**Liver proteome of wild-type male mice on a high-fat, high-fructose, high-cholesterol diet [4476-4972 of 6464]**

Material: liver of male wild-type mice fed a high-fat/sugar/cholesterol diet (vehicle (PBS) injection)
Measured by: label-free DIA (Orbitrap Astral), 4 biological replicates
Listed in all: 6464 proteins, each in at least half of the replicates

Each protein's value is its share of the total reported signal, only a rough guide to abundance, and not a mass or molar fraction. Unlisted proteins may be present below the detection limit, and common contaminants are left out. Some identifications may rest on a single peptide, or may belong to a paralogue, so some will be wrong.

Rank	Symbol	Accession	Share (ppm)	Detected in
4476	Gtf2f1	Q3THK3	5.6	4/4
4477	Plscr3	Q9JIZ9	5.6	4/4
4478	Smoc1	Q8BLY1	5.6	4/4
4479	Ctnnbl1	Q9CWL8	5.6	4/4
4480	Fam50a	Q9WV03	5.6	4/4
4481	Daam1	Q8BPM0	5.6	4/4
4482	Relch	Q148V7	5.6	4/4
4483	Myorg	Q69ZQ1	5.6	4/4
4484	D17h6s53e	Q9Z1R4	5.6	4/4
4485	Vav1	P27870	5.6	4/4
4486	Igkv6-13	A0A075B5N7	5.6	4/4
4487	Tspan8	Q8R3G9	5.6	4/4
4488	Dhrs13	Q5SS80	5.6	4/4
4489	Stx16	Q8BVI5	5.6	4/4
4490	Ccdc167	Q9D162	5.6	4/4
4491	Ppie	Q9QZH3	5.6	4/4
4492	Kpna2	P52293	5.6	4/4
4493	Gna12	P27600	5.6	4/4
4494	Q9CYI0	Q9CYI0	5.5	4/4
4495	Snx30	Q8CE50	5.5	4/4
4496	Bloc1s4	Q8VED2	5.5	4/4
4497	Klc2	O88448	5.5	4/4
4498	Selenok	Q9JLJ1	5.5	4/4
4499	Mtmr10	Q7TPM9	5.5	4/4
4500	Elp4	Q9ER73	5.5	4/4
4501	Stk38l	Q7TSE6	5.5	4/4
4502	Psme3ip1	Q91WE2	5.5	4/4
4503	Gfra1	P97785	5.5	4/4
4504	Vasp	P70460	5.5	4/4
4505	Cstf3	Q99LI7	5.5	4/4
4506	F13b	Q07968	5.5	4/4
4507	Thoc3	Q8VE80	5.5	4/4
4508	Plpp1	Q61469	5.5	4/4
4509	C1qa	P98086	5.5	4/4
4510	Pdf	S4R2K0	5.5	4/4
4511	Cpeb2	Q812E0	5.5	4/4
4512	Kiaa2013	Q91X21	5.5	4/4
4513	Wdr18	Q4VBE8	5.5	4/4
4514	Smim8	Q9CQQ0	5.5	4/4
4515	Dipk2a	Q3USZ8	5.5	4/4
4516	Atp2b4	Q6Q477	5.5	4/4
4517	Actn2	Q9JI91	5.5	4/4
4518	Pitpnc1	Q8K4R4	5.4	4/4
4519	Crls1	Q80ZM8	5.4	4/4
4520	Tor1b	Q9ER41	5.4	4/4
4521	Xrn1	P97789	5.4	4/4
4522	Cnn1	Q08091	5.4	4/4
4523	Ebag9	Q9D0V7	5.4	4/4
4524	Tssc4	Q9JHE7	5.4	4/4
4525	Plekhf2	Q91WB4	5.4	4/4
4526	Cpsf4	Q8BQZ5	5.4	4/4
4527	Otud4	B2RRE7	5.4	4/4
4528	Raver1	Q9CW46	5.4	4/4
4529	Ctps1	P70698	5.4	4/4
4530	Sft2d3	Q9CSV6	5.4	4/4
4531	Rnf170	Q8CBG9	5.4	3/4
4532	Acsl3	Q9CZW4	5.4	4/4
4533	Nop2	Q922K7	5.4	4/4
4534	Pycard	Q9EPB4	5.4	4/4
4535	Nfkb1	P25799	5.4	4/4
4536	Synpo	Q8CC35	5.4	4/4
4537	Phykpl	Q8R1K4	5.4	4/4
4538	Hspbp1	Q99P31	5.4	4/4
4539	Slc35d1	A2AKQ0	5.4	3/4
4540	Mkrn2	Q9ERV1	5.4	4/4
4541	Fam25a	Q8CF02	5.4	4/4
4542	Mink1	Q9JM52	5.4	4/4
4543	Yif1a	Q91XB7	5.4	4/4
4544	Vps39	Q8R5L3	5.4	4/4
4545	Fez2	Q6TYB5	5.4	4/4
4546	Ehd2	Q8BH64	5.4	4/4
4547	Mark2	Q05512	5.4	4/4
4548	Tsc22d3	Q9Z2S7	5.4	4/4
4549	B3gat3	P58158	5.3	4/4
4550	Bag4	Q8CI61	5.3	4/4
4551	Ubr3	Q5U430	5.3	4/4
4552	Uevld	Q3U1V6	5.3	4/4
4553	Psg16	Q8K0U8	5.3	4/4
4554	Heatr5b	Q8C547	5.3	4/4
4555	Arl15	Q8BGR6	5.3	4/4
4556	Frmd8	Q3UFK8	5.3	4/4
4557	Fbxo7	Q3U7U3	5.3	4/4
4558	Cyp2b23	E9Q593	5.3	4/4
4559	Fcn1	O70165	5.3	4/4
4560	Ifnar2	O35664	5.3	3/4
4561	Rbbp5	Q8BX09	5.3	4/4
4562	Fnbp1	Q80TY0	5.3	4/4
4563	Tpcn1	Q9EQJ0	5.3	4/4
4564	Sumo2	P61957	5.3	4/4
4565	Hmgn1	P18608	5.3	2/4
4566	F7	P70375	5.3	4/4
4567	Las1l	A2BE28	5.3	4/4
4568	Rps19bp1	Q8C6B9	5.3	4/4
4569	Cfd	P03953	5.3	4/4
4570	Ubqln4	Q99NB8	5.3	4/4
4571	Stk25	Q9Z2W1	5.3	4/4
4572	Trp53i11	Q4QQM4	5.3	4/4
4573	Tbl1xr1	Q8BHJ5	5.3	4/4
4574	Slc25a44	Q8BGF9	5.3	4/4
4575	Rad50	P70388	5.3	4/4
4576	Aldoc	P05063	5.3	4/4
4577	Chmp7	Q8R1T1	5.3	4/4
4578	Ripk1	Q60855	5.3	4/4
4579	Ncbp2	Q9CQ49	5.3	4/4
4580	Ntpcr	Q9CQA9	5.3	4/4
4581	Actn3	O88990	5.3	4/4
4582	Rps6ka3	P18654	5.3	4/4
4583	Phospho1	Q8R2H9	5.3	4/4
4584	Tbrg1	Q3UB74	5.3	4/4
4585	Rad23a	P54726	5.3	4/4
4586	Slc9a1	Q61165	5.3	4/4
4587	Arid3b	Q9Z1N7	5.3	4/4
4588	Crnkl1	P63154	5.2	4/4
4589	Riok3	Q9DBU3	5.2	4/4
4590	Adissp	Q9D1K7	5.2	4/4
4591	Dctn5	Q9QZB9	5.2	4/4
4592	Bpnt2	Q80V26	5.2	4/4
4593	Xab2	Q9DCD2	5.2	4/4
4594	Creb3l3	Q91XE9	5.2	4/4
4595	Inppl1	Q6P549	5.2	4/4
4596	Gpkow	Q56A08	5.2	4/4
4597	Mical1	Q8VDP3	5.2	4/4
4598	Smad1	P70340	5.2	4/4
4599	Retreg2	Q6NS82	5.2	4/4
4600	Dph5	Q9CWQ0	5.2	4/4
4601	Pvr	Q8K094	5.2	4/4
4602	Ptgfrn	Q9WV91	5.2	4/4
4603	Dip2b	Q3UH60	5.2	4/4
4604	Tigar	Q8BZA9	5.2	4/4
4605	Slc25a24	Q8BMD8	5.2	4/4
4606	Ddhd2	Q80Y98	5.2	4/4
4607	Mad1l1	Q9WTX8	5.2	4/4
4608	Wars2	Q9CYK1	5.2	4/4
4609	Atpaf1	Q811I0	5.2	4/4
4610	Enoph1	Q8BGB7	5.2	4/4
4611	Bok	O35425	5.2	4/4
4612	Apon	G3X9D6	5.2	4/4
4613	Arhgap12	Q8C0D4	5.2	4/4
4614	Stat5a	P42230	5.2	4/4
4615	Pih1d1	Q9CQJ2	5.2	4/4
4616	Rab17	P35292	5.1	4/4
4617	Lamtor3	O88653	5.1	4/4
4618	Tra2a	Q6PFR5	5.1	4/4
4619	Pkig	O70139	5.1	4/4
4620	Lamtor2	Q9JHS3	5.1	4/4
4621	Glipr2	Q9CYL5	5.1	4/4
4622	Supt4h1a/Supt4h1b	P63271	5.1	4/4
4623	Exosc9	Q9JHI7	5.1	4/4
4624	Galnt1	O08912	5.1	4/4
4625	Hycc1	Q6P9N1	5.1	4/4
4626	Stxbp6	Q8R3T5	5.1	4/4
4627	Mroh1	E0CZ22	5.1	4/4
4628	Sdhaf3	Q8BQU3	5.1	4/4
4629	Crbn	Q8C7D2	5.1	4/4
4630	Mvk	Q9R008	5.1	4/4
4631	Nmrk1	Q91W63	5.1	4/4
4632	N4bp2l1	Q3V2Q8	5.1	4/4
4633	Ints9	Q8K114	5.1	4/4
4634	Dhx58	Q99J87	5.1	4/4
4635	Pde3b	Q61409	5.1	4/4
4636	Fbxo4	Q8CHQ0	5.1	4/4
4637	Stk38	Q91VJ4	5.1	4/4
4638	Nt5dc1	Q8C5P5	5.1	4/4
4639	Lpcat2	Q8BYI6	5.1	4/4
4640	Dip2c	E9PWR4	5.1	4/4
4641	Rft1	Q8C3B8	5.1	4/4
4642	Me2	Q99KE1	5.1	4/4
4643	COA4	Q8BT51	5.1	4/4
4644	Cog8	Q9JJA2	5.1	4/4
4645	Prkd3	Q8K1Y2	5.1	4/4
4646	Rab8b	P61028	5.1	4/4
4647	Nsdhl	Q9R1J0	5.1	4/4
4648	Cog3	Q8CI04	5	4/4
4649	Git1	Q68FF6	5	4/4
4650	Wdr41	Q3UDP0	5	4/4
4651	Mrpl32	Q9DCI9	5	4/4
4652	Stx2	Q00262	5	4/4
4653	Supt6h	Q62383	5	4/4
4654	Mtg1	Q8R2R6	5	4/4
4655	Bcap29	Q61334	5	4/4
4656	Coq10b	Q3THF9	5	4/4
4657	Celf2	Q9Z0H4	5	4/4
4658	Wdr45	Q91VM3	5	4/4
4659	Mepce	Q8K3A9	5	3/4
4660	Dock7	Q8R1A4	5	4/4
4661	Borcs7	Q9CRC6	5	4/4
4662	Lrch1	P62046	5	4/4
4663	Bod1l	E9Q6J5	5	4/4
4664	Golga4	Q91VW5	5	4/4
4665	Epm2a	Q9WUA5	5	4/4
4666	Mcm3	P25206	5	4/4
4667	Exoc6	Q8R313	5	4/4
4668	Ccnt1	Q9QWV9	5	4/4
4669	Top3b	Q9Z321	5	4/4
4670	Tmub2	Q3V209	5	4/4
4671	Get4	Q9D1H7	5	4/4
4672	Ocln	Q61146	5	4/4
4673	Ankrd28	Q505D1	5	4/4
4674	Rundc3a	O08576	5	4/4
4675	Ncbp3	Q8BZR9	5	4/4
4676	Polr2g	P62488	5	4/4
4677	Ppp1r14b	Q62084	4.9	4/4
4678	Lman2l	P59481	4.9	4/4
4679	Snx8	Q8CFD4	4.9	4/4
4680	Kdm1a	Q6ZQ88	4.9	4/4
4681	Cnp	P16330	4.9	4/4
4682	Ghr	P16882	4.9	4/4
4683	Hgh1	Q8C3I8	4.9	4/4
4684	Cpne2	P59108	4.9	4/4
4685	Tmem186	Q9CR76	4.9	4/4
4686	Naa20	P61600	4.9	4/4
4687	Nectin1	Q9JKF6	4.9	4/4
4688	Arsa	P50428	4.9	4/4
4689	Ndufaf6	A2AIL4	4.9	4/4
4690	Slx9	P58468	4.9	4/4
4691	Scaf4	Q7TSH6	4.9	4/4
4692	Cln5	Q3UMW8	4.9	4/4
4693	Pip4k2b	Q80XI4	4.9	4/4
4694	Poglut3	G5E897	4.9	4/4
4695	Impa2	Q91UZ5	4.9	4/4
4696	Larp7	Q05CL8	4.9	4/4
4697	Fitm2	P59266	4.9	4/4
4698	Aldh1l2	Q8K009	4.9	4/4
4699	F11	Q91Y47	4.9	4/4
4700	Drap1	Q9D6N5	4.9	4/4
4701	Ang	P21570	4.9	4/4
4702	App	P12023	4.9	4/4
4703	Wdfy2	Q8BUB4	4.9	4/4
4704	Degs1	O09005	4.9	4/4
4705	Nrbp1	Q99J45	4.8	4/4
4706	P4ha1	Q60715	4.8	4/4
4707	Riox2	Q8CD15	4.8	4/4
4708	Dmap1	Q9JI44	4.8	4/4
4709	Lamb1	P02469	4.8	4/4
4710	Parp10	Q8CIE4	4.8	4/4
4711	Notch2	O35516	4.8	4/4
4712	Gpr61	Q8C010	4.8	4/4
4713	C1ra	Q8CG16	4.8	4/4
4714	Spg21	Q9CQC8	4.8	4/4
4715	Carnmt1	Q80UY1	4.8	4/4
4716	Dusp28	Q8BTR5	4.8	4/4
4717	Qtrt1	Q9JMA2	4.8	4/4
4718	Rbms2	Q8VC70	4.8	4/4
4719	Rhod	P97348	4.8	4/4
4720	Bloc1s3	Q5U5M8	4.8	4/4
4721	Mapre2	Q8R001	4.8	4/4
4722	Rin3	P59729	4.8	4/4
4723	Commd1	Q8K4M5	4.8	4/4
4724	Edc3	Q8K2D3	4.8	4/4
4725	Dnajc21	E9Q8D0	4.8	4/4
4726	Rnf125	Q9D9R0	4.8	4/4
4727	Imp3	Q921Y2	4.8	4/4
4728	Chchd6	Q91VN4	4.8	4/4
4729	Cnot11	Q9CWN7	4.8	4/4
4730	Fmr1	P35922	4.8	4/4
4731	Acap2	Q6ZQK5	4.8	4/4
4732	Pak4	Q8BTW9	4.8	4/4
4733	Glt28d2	Q8BML3	4.8	4/4
4734	Bltp3b	A2RSJ4	4.8	4/4
4735	Nfyb	P63139	4.8	4/4
4736	Ints1	Q6P4S8	4.8	4/4
4737	Kiaa1671	Q8BRV5	4.8	4/4
4738	Pdrg1	P59048	4.7	4/4
4739	Gcc1	Q9D4H2	4.7	4/4
4740	Nme6	O88425	4.7	4/4
4741	Cpeb4	Q7TN98	4.7	4/4
4742	Ubac1	Q8VDI7	4.7	4/4
4743	Unc119b	Q8C4B4	4.7	4/4
4744	Znf638	Q61464	4.7	4/4
4745	Tcp11l2	Q8K1H7	4.7	4/4
4746	Znf598	Q80YR4	4.7	4/4
4747	Rragc	Q99K70	4.7	4/4
4748	Stk16	O88697	4.7	4/4
4749	Mcrip1	Q3UGS4	4.7	4/4
4750	Polr2i	P60898	4.7	4/4
4751	Dock1	Q8BUR4	4.7	4/4
4752	Fblim1	Q71FD7	4.7	3/4
4753	Mrfap1	Q9CQL7	4.7	4/4
4754	Ube2f	Q9CY34	4.7	4/4
4755	Dhrsx	Q8VBZ0	4.7	4/4
4756	Mrpl35	Q9CQL6	4.7	3/4
4757	Cela2a	P05208	4.7	3/4
4758	Vps37c	Q8R105	4.7	4/4
4759	Tm9sf1	Q9DBU0	4.7	4/4
4760	Tmed3	Q78IS1	4.7	4/4
4761	Mtmr6	Q8VE11	4.7	4/4
4762	Tram1	Q91V04	4.7	4/4
4763	Pik3r4	Q8VD65	4.7	4/4
4764	Tmem259	Q8CIV2	4.7	4/4
4765	Tomm7	Q9D173	4.7	4/4
4766	Atp9b	P98195	4.7	4/4
4767	Timd4	Q6U7R4	4.7	3/4
4768	Cd59a	O55186	4.7	4/4
4769	Fmo4	Q8VHG0	4.7	4/4
4770	Slc25a51	Q5HZI9	4.7	4/4
4771	Cdk18	Q04899	4.7	4/4
4772	Ighv4-1	A0A075B5R5	4.7	4/4
4773	Adnp	Q9Z103	4.7	4/4
4774	Rabgef1	Q9JM13	4.7	4/4
4775	Gca	Q8VC88	4.7	4/4
4776	Hikeshi	Q9DD02	4.7	4/4
4777	Fars2	Q99M01	4.6	4/4
4778	Mrpl48	Q8JZS9	4.6	4/4
4779	Mme	Q61391	4.6	4/4
4780	Nrn1	Q8CFV4	4.6	4/4
4781	Aasdhppt	Q9CQF6	4.6	4/4
4782	Chmp6	P0C0A3	4.6	4/4
4783	Cnot10	Q8BH15	4.6	4/4
4784	Golga1	Q9CW79	4.6	4/4
4785	Atp6ap1	Q9R1Q9	4.6	4/4
4786	Vps52	Q8C754	4.6	4/4
4787	Ighv1-76	A0A0B4J1N0	4.6	4/4
4788	Cyb5d2	Q5SSH8	4.6	4/4
4789	H2-DMa	P28078	4.6	3/4
4790	Dnajc22	Q8CHS2	4.6	4/4
4791	Vps33a	Q9D2N9	4.6	4/4
4792	Nsd3	Q6P2L6	4.6	4/4
4793	Cyp2j6	O54750	4.6	4/4
4794	Ndufaf5	A2APY7	4.6	4/4
4795	Cstf2t	Q8C7E9	4.6	4/4
4796	Angptl3	Q9R182	4.6	4/4
4797	Cnot4	Q8BT14	4.6	4/4
4798	Slc20a2	Q80UP8	4.6	4/4
4799	Ablim3	Q69ZX8	4.6	4/4
4800	Xpo5	Q924C1	4.6	4/4
4801	Plcg2	Q8CIH5	4.6	4/4
4802	Acot3	Q9QYR7	4.6	4/4
4803	Itgal	P24063	4.6	4/4
4804	Ugt2b37	Q8VCN3	4.6	4/4
4805	Rp2	Q9EPK2	4.6	4/4
4806	Dlg3	P70175	4.6	4/4
4807	Mcm10	Q0VBD2	4.6	4/4
4808	Mettl9	Q9EPL4	4.6	4/4
4809	Iglc1	P01843	4.6	4/4
4810	Erlin1	Q91X78	4.6	4/4
4811	Sh3bp2	Q06649	4.6	4/4
4812	Wdr37	Q8CBE3	4.6	4/4
4813	Cela1	Q91X79	4.6	3/4
4814	Nfix	P70257	4.6	4/4
4815	Podxl	Q9R0M4	4.6	4/4
4816	Stx11	Q9D3G5	4.6	4/4
4817	Vamp3	P63024	4.6	4/4
4818	Prg2	Q61878	4.5	4/4
4819	Slco2a1	Q9EPT5	4.5	4/4
4820	Tppp3	Q9CRB6	4.5	4/4
4821	Ppil4	Q9CXG3	4.5	4/4
4822	Trmt2a	Q8BNV1	4.5	4/4
4823	Tp53bp2	Q8CG79	4.5	4/4
4824	Tox4	Q8BU11	4.5	4/4
4825	Gpatch8	A2A6A1	4.5	4/4
4826	Tyk2	Q9R117	4.5	4/4
4827	Epdr1	Q99M71	4.5	4/4
4828	Plod3	Q9R0E1	4.5	4/4
4829	Cox16	Q9CR63	4.5	4/4
4830	Eef1akmt1	Q9CY45	4.5	4/4
4831	Pals1	Q9JLB2	4.5	4/4
4832	Rnf214	Q8BFU3	4.5	4/4
4833	Ppcdc	Q8BZB2	4.5	4/4
4834	Ctps2	P70303	4.5	4/4
4835	Gdap2	Q9DBL2	4.5	4/4
4836	Syf2	Q9D198	4.5	4/4
4837	Ankle2	Q6P1H6	4.5	4/4
4838	Pelp1	Q9DBD5	4.5	4/4
4839	Rnf141	Q99MB7	4.5	4/4
4840	Atg4b	Q8BGE6	4.5	4/4
4841	Usp33	Q8R5K2	4.5	4/4
4842	Abi3	Q8BYZ1	4.5	4/4
4843	Smurf2	A2A5Z6	4.5	4/4
4844	Serpina3m	Q03734	4.5	4/4
4845	Ly6d	P35459	4.5	3/4
4846	Atg2b	Q80XK6	4.5	4/4
4847	Gmeb2	P58929	4.5	4/4
4848	Trip6	Q9Z1Y4	4.5	4/4
4849	Aatf	Q9JKX4	4.5	4/4
4850	Trappc6b	Q9D289	4.5	4/4
4851	Pkp4	Q68FH0	4.5	4/4
4852	C1d	O35473	4.5	3/4
4853	Tnrc6b	Q8BKI2	4.5	4/4
4854	Stxbp1	O08599	4.5	4/4
4855	Gabpa	Q00422	4.5	4/4
4856	Dpf2	Q61103	4.5	4/4
4857	Zfp36l1	P23950	4.5	4/4
4858	Rnf2	Q9CQJ4	4.5	4/4
4859	Pygm	Q9WUB3	4.5	4/4
4860	Utp18	Q5SSI6	4.4	4/4
4861	Glt1d1	A4FUP9	4.4	4/4
4862	Carm1	Q9WVG6	4.4	4/4
4863	Phc3	Q8CHP6	4.4	4/4
4864	Cdc42ep2	Q8JZX9	4.4	4/4
4865	Plek	Q9JHK5	4.4	4/4
4866	Upf3b	Q3ULL6	4.4	4/4
4867	Sp3	O70494	4.4	4/4
4868	Tm7sf3	Q9CRG1	4.4	4/4
4869	Coq8b	Q566J8	4.4	4/4
4870	Cdc73	Q8JZM7	4.4	4/4
4871	Mgmt	P26187	4.4	4/4
4872	Adck1	Q9D0L4	4.4	4/4
4873	Myl3	P09542	4.4	4/4
4874	Mtmr9	Q9Z2D0	4.4	4/4
4875	Il16	O54824	4.4	4/4
4876	Nt5c2	Q3V1L4	4.4	4/4
4877	Ube2a	Q9Z255	4.4	4/4
4878	Snx17	Q8BVL3	4.4	4/4
4879	Isca1	Q9D924	4.4	4/4
4880	Tmcc1	Q69ZZ6	4.4	4/4
4881	Msrb3	Q8BU85	4.4	4/4
4882	Tbk1	Q9WUN2	4.4	4/4
4883	Trim30d	E9PWL0	4.4	4/4
4884	Rhob	P62746	4.4	4/4
4885	Wtap	Q9ER69	4.4	4/4
4886	Tmem115	Q9WUH1	4.4	4/4
4887	Slc35e1	Q8CD26	4.4	4/4
4888	Sike1	Q9CPR7	4.4	4/4
4889	Ttc19	Q8CC21	4.4	4/4
4890	Fto	Q8BGW1	4.4	4/4
4891	Npm3	Q9CPP0	4.3	4/4
4892	Gipc1	Q9Z0G0	4.3	4/4
4893	IntS13	Q8QZV7	4.3	4/4
4894	Gng10	Q9CXP8	4.3	4/4
4895	Maea	Q4VC33	4.3	4/4
4896	Mtmr1	Q9Z2C4	4.3	4/4
4897	Bmp2k	Q91Z96	4.3	4/4
4898	Colec12	Q8K4Q8	4.3	4/4
4899	Mlst8	Q9DCJ1	4.3	4/4
4900	Minpp1	Q9Z2L6	4.3	4/4
4901	Cyp2c55	Q9D816	4.3	4/4
4902	Arhgap18	Q8K0Q5	4.3	4/4
4903	Fam120c	Q8C3F2	4.3	4/4
4904	Zbp1	Q9QY24	4.3	4/4
4905	Cog1	Q9Z160	4.3	4/4
4906	Atg2a	Q6P4T0	4.3	4/4
4907	Pdlim7	Q3TJD7	4.3	4/4
4908	Ptk2b	Q9QVP9	4.3	4/4
4909	Emg1	O35130	4.3	4/4
4910	Lipc	P27656	4.3	4/4
4911	Postn	Q62009	4.3	4/4
4912	Umad1	E0CXP6	4.3	4/4
4913	Smndc1	Q8BGT7	4.3	4/4
4914	Ifitm2	Q99J93	4.3	4/4
4915	Tdrd3	Q91W18	4.3	4/4
4916	Parn	Q8VDG3	4.3	4/4
4917	Cyp2b10	P12791	4.3	4/4
4918	Proser2	Q8C5R2	4.3	4/4
4919	Mettl16	Q9CQG2	4.3	4/4
4920	Rasa3	Q60790	4.3	4/4
4921	Ate1	Q9Z2A5	4.3	4/4
4922	Ube2q1	Q7TSS2	4.3	4/4
4923	Kif1b	Q60575	4.3	4/4
4924	Pet100	P0DJE0	4.3	4/4
4925	Slc44a1	Q6X893	4.3	4/4
4926	Stx6	Q9JKK1	4.3	4/4
4927	Furin	P23188	4.3	4/4
4928	Pdcd11	Q6NS46	4.3	4/4
4929	Rgs1	Q9JL25	4.3	4/4
4930	Ciao2a	Q9DCL2	4.3	4/4
4931	Rnf25	Q9QZR0	4.3	4/4
4932	Adgre1	Q61549	4.2	4/4
4933	Homer3	Q99JP6	4.2	4/4
4934	Mtx3	D3YTP3	4.2	4/4
4935	Hgfac	Q9R098	4.2	4/4
4936	Fmnl2	A2APV2	4.2	4/4
4937	Arap1	Q4LDD4	4.2	4/4
4938	Prmt1	Q9JIF0	4.2	4/4
4939	Wbp4	Q61048	4.2	4/4
4940	Evi5	P97366	4.2	4/4
4941	Pfn2	Q9JJV2	4.2	4/4
4942	Itsn2	Q9Z0R6	4.2	4/4
4943	Fgd4	Q91ZT5	4.2	4/4
4944	Myo7a	P97479	4.2	4/4
4945	Luzp1	Q8R4U7	4.2	4/4
4946	Strip1	Q8C079	4.2	4/4
4947	Mak16	Q8BGS0	4.2	4/4
4948	Cdkal1	Q91WE6	4.2	4/4
4949	Rnf7	Q9WTZ1	4.2	4/4
4950	Isy1	Q69ZQ2	4.2	4/4
4951	B4gat1	Q8BWP8	4.2	4/4
4952	Cmtm6	Q9CZ69	4.2	4/4
4953	Man1b1	A2AJ15	4.2	4/4
4954	Med25	Q8VCB2	4.2	4/4
4955	Tnpo2	Q99LG2	4.2	4/4
4956	Aaas	P58742	4.2	4/4
4957	Irs1	P35569	4.2	4/4
4958	Phf3	B2RQG2	4.2	4/4
4959	Praf2	Q9JIG8	4.2	4/4
4960	Epn2	Q8CHU3	4.2	4/4
4961	Lipt2	Q9D009	4.2	4/4
4962	Tmem223	Q9CQE2	4.2	4/4
4963	Cfap20	Q8BTU1	4.2	3/4
4964	Mical3	Q8CJ19	4.2	4/4
4965	Micu1	Q8VCX5	4.2	4/4
4966	Vsig4	F6TUL9	4.2	4/4
4967	Rbm33	Q9CXK9	4.2	4/4
4968	Clec2d	Q91V08	4.2	4/4
4969	Efnb1	P52795	4.2	4/4
4970	Defa20	Q45VN2	4.1	4/4
4971	Pars2	Q8CFI5	4.1	4/4
4972	Map3k20	Q9ESL4	4.1	4/4